**1,4-alpha-glucan branching enzyme GlgB (glgB) in Rhizobium favelukesii**

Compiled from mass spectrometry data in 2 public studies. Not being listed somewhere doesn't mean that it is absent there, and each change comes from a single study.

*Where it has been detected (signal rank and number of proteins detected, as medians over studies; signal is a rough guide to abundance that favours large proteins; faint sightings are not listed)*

* cultured cells	#1000 of 3300 (1 study)

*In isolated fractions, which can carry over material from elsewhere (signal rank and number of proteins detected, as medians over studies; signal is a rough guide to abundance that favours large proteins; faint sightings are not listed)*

* cultured cells, cytosol	#330 of 1800 (1 study)
* cultured cells, membranes	#580 of 2800 (1 study)